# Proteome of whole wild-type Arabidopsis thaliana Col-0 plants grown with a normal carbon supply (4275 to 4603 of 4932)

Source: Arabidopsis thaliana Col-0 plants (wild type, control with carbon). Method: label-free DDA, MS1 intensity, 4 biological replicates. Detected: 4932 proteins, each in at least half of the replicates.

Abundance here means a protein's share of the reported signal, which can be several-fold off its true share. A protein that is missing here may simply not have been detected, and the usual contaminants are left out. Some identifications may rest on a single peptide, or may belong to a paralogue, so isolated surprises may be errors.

| rank | symbol | name | abundance (ppm) | detected in |
| --- | --- | --- | --- | --- |
| 4275 | GAE6 | UDP-glucuronate 4-epimerase 6 | 1.5 | 4/4 |
| 4276 | At1g19540 | NmrA-like domain-containing protein | 1.5 | 3/4 |
| 4277 | RPP8L3 | Disease resistance RPP8-like protein 3 | 1.5 | 4/4 |
| 4278 | VPS11 | Vacuolar protein-sorting-associated protein 11 homolog | 1.5 | 4/4 |
| 4279 | UPL6 | E3 ubiquitin-protein ligase UPL6 | 1.5 | 4/4 |
| 4280 | MCM2 | DNA replication licensing factor MCM2 | 1.5 | 4/4 |
| 4281 | AT3G49800.1 |  | 1.5 | 2/4 |
| 4282 | PRIN2 | Protein PLASTID REDOX INSENSITIVE 2, chloroplastic | 1.5 | 4/4 |
| 4283 | At4g26870 | Aspartate--tRNA ligase 1, cytoplasmic | 1.5 | 4/4 |
| 4284 | UMK1 | Probable UMP-CMP kinase 1 | 1.5 | 4/4 |
| 4285 | At4g15790 | Uncharacterized protein | 1.5 | 4/4 |
| 4286 | At1g16520 | NAI2-interacting protein 2 | 1.5 | 4/4 |
| 4287 | FTSH11 | ATP-dependent zinc metalloprotease FTSH 11, chloroplastic/mitochondrial | 1.5 | 4/4 |
| 4288 | At1g21770 | Acyl-CoA N-acyltransferases (NAT) superfamily protein | 1.5 | 4/4 |
| 4289 | At1g63010 | SPX domain-containing membrane protein At1g63010 | 1.5 | 4/4 |
| 4290 | RNS1 | Ribonuclease 1 | 1.4 | 4/4 |
| 4291 | PES1 | Phytyl ester synthase 1, chloroplastic | 1.4 | 4/4 |
| 4292 | HMGB1 | High mobility group B protein 1 | 1.4 | 4/4 |
| 4293 | At3g55160 | Thyroid Adenoma Associated | 1.4 | 4/4 |
| 4294 | DYW7 | Pentatricopeptide repeat-containing protein At1g19720 | 1.4 | 4/4 |
| 4295 | At1g80630 | (thale cress) hypothetical protein | 1.4 | 4/4 |
| 4296 | AIH | Agmatine deiminase | 1.4 | 4/4 |
| 4297 | RICE2 | Protein RISC-INTERACTING CLEARING 3'-5' EXORIBONUCLEASE 2 | 1.4 | 4/4 |
| 4298 | APT3 | Adenine phosphoribosyltransferase 3 | 1.4 | 4/4 |
| 4299 | EXL2 | Protein EXORDIUM-like 2 | 1.4 | 4/4 |
| 4300 | NRPB7 | DNA-directed RNA polymerase II subunit 7 | 1.4 | 4/4 |
| 4301 | FTSHI4 | Probable inactive ATP-dependent zinc metalloprotease FTSHI 4, chloroplastic | 1.4 | 4/4 |
| 4302 | PER57 | Peroxidase 57 | 1.4 | 4/4 |
| 4303 | At5g56900 | Zinc finger CCCH domain-containing protein 64 | 1.4 | 4/4 |
| 4304 | At4g22470 | DOUBLE HYBRID PROLINE-RICH PROTEIN 1 | 1.4 | 4/4 |
| 4305 | CDC27A | Cell division cycle protein 27 homolog A | 1.4 | 4/4 |
| 4306 | GPAT4 | Glycerol-3-phosphate 2-O-acyltransferase 4 | 1.4 | 4/4 |
| 4307 | TPC1 | Two pore calcium channel protein 1 | 1.4 | 4/4 |
| 4308 | HIT4 | Protein HEAT INTOLERANT 4 | 1.4 | 4/4 |
| 4309 | AT5G64150.1 |  | 1.4 | 3/4 |
| 4310 | DEK3 | DEK domain-containing chromatin-associated protein 3 | 1.4 | 4/4 |
| 4311 | NSP4 | Thiohydroximate-O-sulfate sulfur/sulfate-lyase (nitrile-forming) NSP4 | 1.4 | 4/4 |
| 4312 | At5g49555 | Pyridine nucleotide-disulfide oxidoreductase domain-containing protein 2 | 1.4 | 4/4 |
| 4313 | GRIP | Protein GRIP | 1.4 | 4/4 |
| 4314 | At5g06220 | Uncharacterized protein At5g06220 | 1.4 | 4/4 |
| 4315 | PAM16L2 | Mitochondrial import inner membrane translocase subunit PAM16 like 2 | 1.4 | 4/4 |
| 4316 | XCP1 | Cysteine protease XCP1 | 1.4 | 4/4 |
| 4317 | At1g06510 | Uncharacterized protein | 1.4 | 4/4 |
| 4318 | At3g55020 | Ypt/Rab-GAP domain of gyp1p superfamily protein | 1.4 | 4/4 |
| 4319 | MOR1 | Protein MOR1 | 1.4 | 4/4 |
| 4320 | NPC3 | Non-specific phospholipase C3 | 1.4 | 4/4 |
| 4321 | GASA7 | Gibberellin-regulated protein 7 | 1.4 | 4/4 |
| 4322 | LTL1 | GDSL esterase/lipase LTL1 | 1.4 | 4/4 |
| 4323 | ACP3 | Acyl carrier protein 3, chloroplastic | 1.4 | 4/4 |
| 4324 | XPO1B | Protein EXPORTIN 1B | 1.4 | 4/4 |
| 4325 | DMR6 | Protein DOWNY MILDEW RESISTANCE 6 | 1.4 | 4/4 |
| 4326 | AAAS | Aladin | 1.3 | 4/4 |
| 4327 | AT5G42090.1 |  | 1.3 | 4/4 |
| 4328 | NRPA2 | DNA-directed RNA polymerase I subunit 2 | 1.3 | 4/4 |
| 4329 | CYP89A2 | Cytochrome P450 89A2 | 1.3 | 4/4 |
| 4330 | OEP64 | Outer envelope protein 64, chloroplastic | 1.3 | 4/4 |
| 4331 | At3g56120 | tRNA (guanine(37)-N(1))-methyltransferase 1 | 1.3 | 4/4 |
| 4332 | At3g13990 | GBF-interacting protein 1 N-terminal domain-containing protein | 1.3 | 4/4 |
| 4333 | CAR7 | Protein C2-DOMAIN ABA-RELATED 7 | 1.3 | 4/4 |
| 4334 | FMOGS-OX4 | Flavin-containing monooxygenase FMO GS-OX4 | 1.3 | 4/4 |
| 4335 | AIP2 | E3 ubiquitin-protein ligase AIP2 | 1.3 | 4/4 |
| 4336 | VHA-a1 | V-type proton ATPase subunit a1 | 1.3 | 4/4 |
| 4337 | WTF9 | Protein WHAT'S THIS FACTOR 9, mitochondrial | 1.3 | 4/4 |
| 4338 | JMJ14 | Lysine-specific demethylase JMJ14 | 1.3 | 4/4 |
| 4339 | AT3G11070.1 |  | 1.3 | 3/4 |
| 4340 | At2g18245 | Alpha/beta-Hydrolases superfamily protein | 1.3 | 3/4 |
| 4341 | YAK1 | Dual specificity protein kinase YAK1 homolog | 1.3 | 4/4 |
| 4342 | At4g32175 | Ribosomal RNA-processing protein 40 | 1.3 | 4/4 |
| 4343 | At5g38640 | Translation initiation factor eIF2B subunit delta | 1.3 | 4/4 |
| 4344 | At4g00780 | MATH domain-containing protein | 1.3 | 3/4 |
| 4345 | At3g15220 | non-specific serine/threonine protein kinase | 1.3 | 4/4 |
| 4346 | PIMT1 | Protein-L-isoaspartate O-methyltransferase 1 | 1.3 | 4/4 |
| 4347 | PER56 | Peroxidase 56 | 1.3 | 4/4 |
| 4348 | C/VIF1 | Cell wall / vacuolar inhibitor of fructosidase 1 | 1.3 | 4/4 |
| 4349 | SDP6 | Glycerol-3-phosphate dehydrogenase SDP6, mitochondrial | 1.3 | 4/4 |
| 4350 | ARAC3 | Rac-like GTP-binding protein ARAC3 | 1.3 | 4/4 |
| 4351 | RPI1 | Probable ribose-5-phosphate isomerase 1 | 1.3 | 4/4 |
| 4352 | RABA2A | Ras-related protein RABA2a | 1.3 | 4/4 |
| 4353 | At1g18660 | IAN9-ASSOCIATED PROTEIN1 | 1.3 | 4/4 |
| 4354 | At4g39470 | AT4g39470/F23K16_100 | 1.3 | 3/4 |
| 4355 | At1g68680 | At1g68680 | 1.3 | 4/4 |
| 4356 | PRA1E | PRA1 family protein E | 1.3 | 4/4 |
| 4357 | At1g62670 | Pentatricopeptide repeat-containing protein At1g62670, mitochondrial | 1.3 | 2/4 |
| 4358 | REP | Rab escort protein 1 | 1.2 | 4/4 |
| 4359 | At5g18940 | At5g18940 | 1.2 | 4/4 |
| 4360 | At1g17620 | (thale cress) hypothetical protein | 1.2 | 4/4 |
| 4361 | At3g48380 | Probable Ufm1-specific protease | 1.2 | 4/4 |
| 4362 | At3g59630 | 2-(3-amino-3-carboxypropyl)histidine synthase subunit 2 | 1.2 | 4/4 |
| 4363 | CLPX1 | CLP protease regulatory subunit CLPX1, mitochondrial | 1.2 | 4/4 |
| 4364 | At2g29300 | Tropinone reductase homolog At2g29300 | 1.2 | 4/4 |
| 4365 | RAE1 | Protein RAE1 | 1.2 | 4/4 |
| 4366 | At5g02160 | FtsH5 Interacting Protein | 1.2 | 4/4 |
| 4367 | DAR1 | Protein DA1-related 1 | 1.2 | 4/4 |
| 4368 | At3g59480 | Probable fructokinase-4 | 1.2 | 4/4 |
| 4369 | SAC6 | Phosphoinositide phosphatase SAC6 | 1.2 | 4/4 |
| 4370 | CHER1 | Choline transporter protein 1 | 1.2 | 4/4 |
| 4371 | TATA | Sec-independent protein translocase protein TATA, chloroplastic | 1.2 | 4/4 |
| 4372 | GAUT1 | Polygalacturonate 4-alpha-galacturonosyltransferase | 1.2 | 4/4 |
| 4373 | UGT86A2 | UDP-glycosyltransferase 86A2 | 1.2 | 4/4 |
| 4374 | SRK2I | Serine/threonine-protein kinase SRK2I | 1.2 | 4/4 |
| 4375 | APXT | L-ascorbate peroxidase T, chloroplastic | 1.2 | 4/4 |
| 4376 | At3g60910 | S-adenosyl-L-methionine-dependent methyltransferases superfamily protein | 1.2 | 4/4 |
| 4377 | TOPP6 | Serine/threonine-protein phosphatase PP1 isozyme 6 | 1.2 | 4/4 |
| 4378 | GSTU18 | Glutathione S-transferase U18 | 1.2 | 4/4 |
| 4379 | MORF5 | Multiple organellar RNA editing factor 5, chloroplastic/mitochondrial | 1.2 | 2/4 |
| 4380 | At1g12930 | Exportin-1/Importin-beta-like domain-containing protein | 1.2 | 4/4 |
| 4381 | ATG5 | Autophagy protein 5 | 1.2 | 3/4 |
| 4382 | AT1G24881.1 |  | 1.2 | 3/4 |
| 4383 | At5g35200 | Putative clathrin assembly protein At5g35200 | 1.2 | 4/4 |
| 4384 | FBN5 | Fibrillin-5, chloroplastic | 1.2 | 4/4 |
| 4385 | At1g05730 | FAM136A-like protein (DUF842) | 1.2 | 4/4 |
| 4386 | At1g07990 | Uncharacterized protein At1g07990 | 1.2 | 4/4 |
| 4387 | AT3G18035.1 |  | 1.2 | 3/4 |
| 4388 | PRA1B3 | PRA1 family protein B3 | 1.2 | 4/4 |
| 4389 | AHA11 | ATPase 11, plasma membrane-type | 1.2 | 4/4 |
| 4390 | At3g54760 | RNA recognition motif-containing protein 1 | 1.1 | 4/4 |
| 4391 | LTPG16 | Non-specific lipid transfer protein GPI-anchored 16 | 1.1 | 4/4 |
| 4392 | MEFG1 | Elongation factor G-1, mitochondrial | 1.1 | 3/4 |
| 4393 | At1g25420 | Uncharacterized protein At1g25420 | 1.1 | 4/4 |
| 4394 | At3g10020 | HYPOXIA RESPONSE UNKNOWN PROTEIN 26 | 1.1 | 4/4 |
| 4395 | PUB4 | U-box domain-containing protein 4 | 1.1 | 2/4 |
| 4396 | At3g13224 | RNA-binding glycine-rich protein D3 | 1.1 | 4/4 |
| 4397 | PEX11E | Peroxisomal membrane protein 11E | 1.1 | 4/4 |
| 4398 | ANN3 | Annexin D3 | 1.1 | 4/4 |
| 4399 | HTD1 | Protein HEAT STRESS TOLERANT DWD 1 | 1.1 | 4/4 |
| 4400 | At5g23390 | AT5g23390/T32G24_2 | 1.1 | 4/4 |
| 4401 | BXL2 | Probable beta-D-xylosidase 2 | 1.1 | 4/4 |
| 4402 | DRP1E | Phragmoplastin DRP1E | 1.1 | 4/4 |
| 4403 | PRR1 | Pinoresinol reductase 1 | 1.1 | 4/4 |
| 4404 | ERF1-2 | Eukaryotic peptide chain release factor subunit 1-2 | 1.1 | 4/4 |
| 4405 | At4g37190 | Protein misato homolog 1 | 1.1 | 4/4 |
| 4406 | RLPH2 | Tyrosine-protein phosphatase RLPH2 | 1.1 | 4/4 |
| 4407 | At2g40980 | At2g40980 | 1.1 | 4/4 |
| 4408 | DGS1 | Protein DGS1, mitochondrial | 1.1 | 4/4 |
| 4409 | At2g16940 | CC1- LIKE SPLICING FACTOR | 1.1 | 4/4 |
| 4410 | At3g53980 | (thale cress) hypothetical protein | 1.1 | 4/4 |
| 4411 | ALY2 | THO complex subunit 4B | 1.1 | 3/4 |
| 4412 | NIH | DExH-box ATP-dependent RNA helicase DExH2 | 1.1 | 4/4 |
| 4413 | STT3B | Dolichyl-diphosphooligosaccharide--protein glycosyltransferase subunit STT3B | 1.1 | 4/4 |
| 4414 | At1g30700 | Berberine bridge enzyme-like 8 | 1.1 | 4/4 |
| 4415 | At1g33030 | O-methyltransferase family protein | 1.1 | 3/4 |
| 4416 | CAMTA3 | Calmodulin-binding transcription activator 3 | 1.1 | 4/4 |
| 4417 | UGT85A5 | UDP-glycosyltransferase 85A5 | 1.1 | 3/4 |
| 4418 | PMEI7 | Pectinesterase inhibitor 7 | 1.1 | 3/4 |
| 4419 | PABN2 | Polyadenylate-binding protein 2 | 1.1 | 4/4 |
| 4420 | At2g43630 | Nucleusenvelope protein | 1.1 | 3/4 |
| 4421 | GRP3 | Glycine-rich protein 3 | 1.1 | 4/4 |
| 4422 | At2g16710 | Iron-sulfur assembly protein IscA-like 1, mitochondrial | 1.1 | 4/4 |
| 4423 | At1g08050 | T6D22.13 | 1.1 | 4/4 |
| 4424 | APG | GDSL esterase/lipase APG | 1.1 | 3/4 |
| 4425 | At2g06500 | Ac-like transposase | 1 | 4/4 |
| 4426 | SDR2b | Short-chain dehydrogenase/reductase 2b | 1 | 2/4 |
| 4427 | HDA9 | Histone deacetylase 9 | 1 | 4/4 |
| 4428 | MORF1 | Multiple organellar RNA editing factor 1, mitochondrial | 1 | 4/4 |
| 4429 | At3g12180 | Protein cornichon homolog 1 | 1 | 4/4 |
| 4430 | HAC5 | Histone acetyltransferase HAC5 | 1 | 4/4 |
| 4431 | At4g22285 | Ubiquitin C-terminal hydrolases superfamily protein | 1 | 4/4 |
| 4432 | SEC8 | Exocyst complex component SEC8 | 1 | 4/4 |
| 4433 | At1g30570 | Probable receptor-like protein kinase At1g30570 | 1 | 4/4 |
| 4434 | At1g80160 | glyoxylase I 7 | 1 | 4/4 |
| 4435 | At3g07170 | INVOLVED IN rRNA PROCESSING 1 | 1 | 4/4 |
| 4436 | PRL1 | Protein pleiotropic regulatory locus 1 | 1 | 4/4 |
| 4437 | SCPL35 | Serine carboxypeptidase-like 35 | 1 | 4/4 |
| 4438 | PP2A5 | Serine/threonine-protein phosphatase PP2A-5 catalytic subunit | 1 | 4/4 |
| 4439 | TRE1 | Trehalase | 1 | 4/4 |
| 4440 | At3g09800 | Coatomer subunit zeta-2 | 1 | 4/4 |
| 4441 | BOR3 | Probable boron transporter 3 | 1 | 4/4 |
| 4442 | PUB41 | U-box domain-containing protein 41 | 1 | 4/4 |
| 4443 | CYP97A3 | Protein LUTEIN DEFICIENT 5, chloroplastic | 1 | 4/4 |
| 4444 | LPXK | Probable tetraacyldisaccharide 4'-kinase, mitochondrial | 1 | 4/4 |
| 4445 | At1g05860 | KAT8 regulatory NSL complex subunit 2 | 1 | 4/4 |
| 4446 | LON2 | Lon protease homolog 2, peroxisomal | 1 | 4/4 |
| 4447 | NAS4 | Probable nicotianamine synthase 4 | 1 | 4/4 |
| 4448 | At1g80940 | F23A5.30 protein | 0.99 | 3/4 |
| 4449 | FOLD1 | Bifunctional protein FolD 1, mitochondrial | 0.99 | 3/4 |
| 4450 | QWRF3 | QWRF motif-containing protein 3 | 0.98 | 4/4 |
| 4451 | At4g01270 | RING-type domain-containing protein | 0.97 | 4/4 |
| 4452 | At2g40430 | Ribosome biogenesis protein NOP53 | 0.97 | 4/4 |
| 4453 | At2g12190 | Cytochrome P450 superfamily protein | 0.96 | 4/4 |
| 4454 | LARP1B | La-related protein 1B | 0.95 | 2/4 |
| 4455 | At4g08280 | Glutaredoxin-like protein | 0.95 | 4/4 |
| 4456 | PAS1 | Peptidyl-prolyl cis-trans isomerase PASTICCINO1 | 0.95 | 4/4 |
| 4457 | DSS1(I) | Protein DELETION OF SUV3 SUPPRESSOR 1(I) | 0.94 | 3/4 |
| 4458 | PER37 | Peroxidase 37 | 0.94 | 4/4 |
| 4459 | RGP3 | UDP-arabinopyranose mutase 3 | 0.94 | 3/4 |
| 4460 | At1g78040 | Pollen Ole e 1 allergen and extensin family protein | 0.93 | 4/4 |
| 4461 | PRP31 | U4/U6 small nuclear ribonucleoprotein Prp31 homolog | 0.93 | 4/4 |
| 4462 | AT1G25570.1 | malectin-like domain (MLD)- and leucine-rich repeat (LRR)-containing protein 1 | 0.93 | 4/4 |
| 4463 | PRP38 | Pre-mRNA-splicing factor 38 | 0.93 | 3/4 |
| 4464 | CWINV1 | Beta-fructofuranosidase, insoluble isoenzyme CWINV1 | 0.93 | 4/4 |
| 4465 | FIP37 | FKBP12-interacting protein of 37 kDa | 0.93 | 4/4 |
| 4466 | At3g15680 | At3g15680 | 0.93 | 4/4 |
| 4467 | AT1G13140.1 | cytochrome P450, family 86, subfamily C, polypeptide 3 | 0.92 | 2/4 |
| 4468 | ELP1 | Elongator complex protein 1 | 0.92 | 4/4 |
| 4469 | AT2G37970.1 | haem-binding protein 2, cytosolic heme (tetrapyrrole) binding protein 2 | 0.92 | 4/4 |
| 4470 | PPA3 | Soluble inorganic pyrophosphatase 3 | 0.92 | 4/4 |
| 4471 | IP5P15 | Type II inositol polyphosphate 5-phosphatase 15 | 0.91 | 4/4 |
| 4472 | UBA2B | UBP1-associated protein 2B | 0.91 | 4/4 |
| 4473 | PAP15 | Purple acid phosphatase 15 | 0.91 | 4/4 |
| 4474 | At4g12230 | Maspardin | 0.91 | 4/4 |
| 4475 | At3g13150 | Pentatricopeptide repeat-containing protein At3g13150 | 0.91 | 4/4 |
| 4476 | NHD1 | Sodium/proton antiporter 1 | 0.9 | 4/4 |
| 4477 | At1g27435 | Uncharacterized protein | 0.9 | 4/4 |
| 4478 | At5g08400 | Uncharacterized protein | 0.9 | 3/4 |
| 4479 | RGTB2 | Geranylgeranyl transferase type-2 subunit beta 2 | 0.89 | 4/4 |
| 4480 | ACA10 | Calcium-transporting ATPase 10, plasma membrane-type | 0.89 | 4/4 |
| 4481 | At1g09920 | TRAF-type domain-containing protein | 0.89 | 4/4 |
| 4482 | RD19C | Probable cysteine protease RD19C | 0.89 | 4/4 |
| 4483 | At1g28510 | (thale cress) hypothetical protein | 0.89 | 4/4 |
| 4484 | LPE1 | Protein LOW PHOTOSYNTHETIC EFFICIENCY 1, chloroplastic | 0.88 | 4/4 |
| 4485 | TFCE | Tubulin-folding cofactor E | 0.88 | 4/4 |
| 4486 | At1g52780 | RING-type E3 ubiquitin transferase | 0.88 | 3/4 |
| 4487 | At5g49930 | embryo defective 1441 | 0.87 | 4/4 |
| 4488 | KINB1 | SNF1-related protein kinase regulatory subunit beta-1 | 0.87 | 3/4 |
| 4489 | At4g25680 | PPPDE domain-containing protein | 0.87 | 2/4 |
| 4490 | CML10 | Calmodulin-like protein 10 | 0.87 | 4/4 |
| 4491 | LIR1 | Light-regulated protein 1, chloroplastic | 0.86 | 4/4 |
| 4492 | AT3G27160.1 | GLUCOSE HYPERSENSITIVE 1, LOW PHOTOSYNTHETIC EFFICIENCY2 | 0.86 | 4/4 |
| 4493 | At4g32870 | At4g32870 | 0.86 | 3/4 |
| 4494 | At3g59490 | Uncharacterized protein | 0.86 | 4/4 |
| 4495 | HOL2 | Probable thiol methyltransferase 1 | 0.86 | 4/4 |
| 4496 | QUA3 | Probable pectin methyltransferase QUA3 | 0.86 | 4/4 |
| 4497 | At5g66810 | CTLH domain-containing protein | 0.85 | 4/4 |
| 4498 | At3g12650 | Transmembrane protein | 0.84 | 4/4 |
| 4499 | AT1G07170.4 |  | 0.84 | 4/4 |
| 4500 | At5g22120 | Uncharacterized protein At5g22120 | 0.84 | 4/4 |
| 4501 | SRP19 | Signal recognition particle 19 kDa protein | 0.83 | 4/4 |
| 4502 | FD2 | Ferredoxin-2, chloroplastic | 0.83 | 4/4 |
| 4503 | PME5 | Pectinesterase 5 | 0.83 | 4/4 |
| 4504 | PABN1 | Polyadenylate-binding protein 1 | 0.83 | 4/4 |
| 4505 | GTS1 | WD repeat-containing protein GTS1 | 0.83 | 4/4 |
| 4506 | CRRSP55 | Cysteine-rich repeat secretory protein 55 | 0.83 | 4/4 |
| 4507 | DRM1 | Dormancy-associated protein 1 | 0.82 | 3/4 |
| 4508 | PPCS1 | Phosphopantothenate--cysteine ligase 1 | 0.82 | 4/4 |
| 4509 | At4g07820 | (thale cress) hypothetical protein | 0.82 | 4/4 |
| 4510 | SCYL2B | SCY1-like protein 2 B | 0.82 | 4/4 |
| 4511 | SYP61 | Syntaxin-61 | 0.82 | 3/4 |
| 4512 | VPS35B | Vacuolar protein sorting-associated protein 35B | 0.81 | 4/4 |
| 4513 | At2g26200 | tRNA methyltransferase 140a | 0.81 | 4/4 |
| 4514 | CFM2 | CRM-domain containing factor CFM2, chloroplastic | 0.8 | 4/4 |
| 4515 | At3g21950 | S-adenosyl-L-methionine-dependent methyltransferases superfamily protein | 0.8 | 4/4 |
| 4516 | CRY1 | Cryptochrome-1 | 0.8 | 4/4 |
| 4517 | CTU2 | Cytoplasmic tRNA 2-thiolation protein 2 | 0.79 | 4/4 |
| 4518 | POX1 | Proline dehydrogenase 1, mitochondrial | 0.79 | 4/4 |
| 4519 | At3g05625 | At3g05625 | 0.79 | 4/4 |
| 4520 | NTMC2T6.1 | C2 domain-containing protein At1g53590 | 0.79 | 4/4 |
| 4521 | MRL1 | Pentatricopeptide repeat-containing protein MRL1, chloroplastic | 0.79 | 4/4 |
| 4522 | TPS16 | Putative terpenoid synthase 16 | 0.78 | 4/4 |
| 4523 | At3g52390 | At3g52390 | 0.78 | 4/4 |
| 4524 | At4g00090 | AT4g00090/F6N15_8 | 0.78 | 4/4 |
| 4525 | AT5G53820.1 |  | 0.78 | 4/4 |
| 4526 | U2AF65A | Splicing factor U2af large subunit A | 0.78 | 3/4 |
| 4527 | At5g59480 | Putative ripening-related protein-like | 0.77 | 4/4 |
| 4528 | PME51 | Probable pectinesterase/pectinesterase inhibitor 51 | 0.77 | 4/4 |
| 4529 | At3g25400 | dCTP pyrophosphatase 1 | 0.76 | 4/4 |
| 4530 | CXE20 | Carboxylesterase 20 | 0.76 | 3/4 |
| 4531 | STY17 | Serine/threonine-protein kinase STY17 | 0.76 | 4/4 |
| 4532 | At3g07660 | Flocculation protein (DUF1296) | 0.76 | 4/4 |
| 4533 | At4g16770 | 2-oxoglutarate (2OG) and Fe(II)-dependent oxygenase superfamily protein | 0.76 | 4/4 |
| 4534 | At1g15230 | Uncharacterized protein | 0.75 | 4/4 |
| 4535 | RPS17D | Small ribosomal subunit protein eS17w | 0.75 | 3/4 |
| 4536 | MSL9 | Mechanosensitive ion channel protein 9 | 0.75 | 4/4 |
| 4537 | GRP3S | Glycine-rich protein 3 short isoform | 0.75 | 4/4 |
| 4538 | UGT72B3 | UDP-glycosyltransferase 72B3 | 0.74 | 3/4 |
| 4539 | HCF164 | Thioredoxin-like protein HCF164, chloroplastic | 0.74 | 4/4 |
| 4540 | FER2 | Ferritin-2, chloroplastic | 0.74 | 4/4 |
| 4541 | At2g28430 | At2g28430/T1B3.5 | 0.74 | 4/4 |
| 4542 | BCAT2 | Branched-chain-amino-acid aminotransferase 2, chloroplastic | 0.74 | 4/4 |
| 4543 | PER50 | Peroxidase 50 | 0.73 | 4/4 |
| 4544 | XRN4 | 5'-3' exoribonuclease 4 | 0.73 | 4/4 |
| 4545 | STY8 | Serine/threonine-protein kinase STY8 | 0.72 | 4/4 |
| 4546 | At1g48200 | At1g48200 | 0.72 | 4/4 |
| 4547 | DSS1(V) | Protein DSS1 HOMOLOG ON CHROMOSOME V | 0.72 | 2/4 |
| 4548 | AT5G62720.1 |  | 0.72 | 4/4 |
| 4549 | At1g20430 | Uncharacterized protein | 0.72 | 4/4 |
| 4550 | TOM6 | Mitochondrial import receptor subunit TOM6 homolog | 0.72 | 4/4 |
| 4551 | MRL7L | Thioredoxin-like fold domain-containing protein MRL7L, chloroplastic | 0.71 | 3/4 |
| 4552 | REM1.4 | Remorin 1.4 | 0.7 | 4/4 |
| 4553 | At1g01730 | T1N6.14 protein | 0.7 | 4/4 |
| 4554 | RGLG4 | E3 ubiquitin-protein ligase RGLG4 | 0.7 | 4/4 |
| 4555 | MDN1 | Midasin | 0.7 | 4/4 |
| 4556 | At5g02130 | Short and Swollen Root 1 | 0.7 | 4/4 |
| 4557 | FHY1 | Flavin mononucleotide hydrolase 1, chloroplatic | 0.7 | 4/4 |
| 4558 | At3g27220 | Kelch repeat-containing protein At3g27220 | 0.7 | 4/4 |
| 4559 | RH12 | DEAD-box ATP-dependent RNA helicase 12 | 0.69 | 4/4 |
| 4560 | At1g09480 | NAD(P)-binding Rossmann-fold superfamily protein | 0.69 | 4/4 |
| 4561 | UPM1 | S-adenosyl-L-methionine-dependent uroporphyrinogen III methyltransferase, chloroplastic | 0.69 | 3/4 |
| 4562 | XCT | Protein XAP5 CIRCADIAN TIMEKEEPER | 0.69 | 4/4 |
| 4563 | NPF2.11 | Protein NRT1/ PTR FAMILY 2.11 | 0.69 | 4/4 |
| 4564 | RAF24 | RAF-like serine/threonine-protein kinase 24 | 0.69 | 4/4 |
| 4565 | LARP1A | La-related protein 1A | 0.69 | 4/4 |
| 4566 | At1g60730 | Probable aldo-keto reductase 5 | 0.68 | 4/4 |
| 4567 | At2g43465 | RNA-binding ASCH domain protein | 0.68 | 4/4 |
| 4568 | TON1B | Protein TONNEAU 1b | 0.68 | 4/4 |
| 4569 | At5g52420 | PSI-INTERACTING ROOT-CELL ENRICHED 3 | 0.67 | 4/4 |
| 4570 | At5g40830 | INCREASED CAMBIAL ACTIVITY | 0.67 | 4/4 |
| 4571 | At3g46750 | Low-temperature-induced protein | 0.67 | 4/4 |
| 4572 | SWO1 | Protein SWOLLEN 1 | 0.67 | 4/4 |
| 4573 | KIN14B | Kinesin-like protein KIN-14B | 0.66 | 2/4 |
| 4574 | At1g75210 | Cytosolic IMP-GMP specific 5-nucleotidase, putative | 0.65 | 4/4 |
| 4575 | At2g28790 | Pathogenesis-related thaumatin superfamily protein | 0.65 | 4/4 |
| 4576 | CYTC-2 | Cytochrome c-2 | 0.65 | 4/4 |
| 4577 | TPR4 | Topless-related protein 4 | 0.65 | 4/4 |
| 4578 | At5g07860 | HXXXD-type acyl-transferase family protein | 0.65 | 4/4 |
| 4579 | HIR2 | Hypersensitive-induced response protein 2 | 0.64 | 3/4 |
| 4580 | FTSZ2-2 | Cell division protein FtsZ homolog 2-2, chloroplastic | 0.64 | 4/4 |
| 4581 | PEL1 | Protein PELOTA 1 | 0.64 | 2/4 |
| 4582 | AT1G49010.1 |  | 0.63 | 4/4 |
| 4583 | LUH | Transcriptional corepressor LEUNIG_HOMOLOG | 0.63 | 3/4 |
| 4584 | PLT6 | Probable polyol transporter 6 | 0.63 | 2/4 |
| 4585 | PVA12 | Vesicle-associated protein 1-2 | 0.62 | 4/4 |
| 4586 | At5g16940 | Carbon-sulfur lyase | 0.62 | 4/4 |
| 4587 | At1g15870 | Mitochondrial glycoprotein family protein | 0.62 | 4/4 |
| 4588 | SKIP | SNW/SKI-interacting protein | 0.62 | 3/4 |
| 4589 | ENSEMBL:ENSBTAP00000024146 | (Bos taurus) similar to alpha-2-macroglobulin isoform 1 | 0.62 | 4/4 |
| 4590 | EXO84C | Exocyst complex component EXO84C | 0.62 | 4/4 |
| 4591 | VIII-1 | Myosin-1 | 0.62 | 4/4 |
| 4592 | ML5 | Protein MEI2-like 5 | 0.62 | 3/4 |
| 4593 | At1g21660 | AT1G21660 protein | 0.61 | 4/4 |
| 4594 | MOS4 | Pre-mRNA-splicing factor SPF27 homolog | 0.61 | 4/4 |
| 4595 | HDT3 | Histone deacetylase HDT3 | 0.6 | 4/4 |
| 4596 | At2g37680 | Glucose-induced degradation-like protein | 0.6 | 4/4 |
| 4597 | MGL | Methionine gamma-lyase | 0.6 | 4/4 |
| 4598 | PPA4 | Soluble inorganic pyrophosphatase 4 | 0.6 | 4/4 |
| 4599 | At2g39270 | Probable adenylate kinase 6, chloroplastic | 0.6 | 4/4 |
| 4600 | AT5G46870.2 |  | 0.6 | 4/4 |
| 4601 | At4g36440 | G-protein coupled receptor | 0.59 | 4/4 |
| 4602 | At4g30490 | AFG1-like ATPase family protein | 0.59 | 3/4 |
| 4603 | PAP18 | Purple acid phosphatase 18 | 0.58 | 4/4 |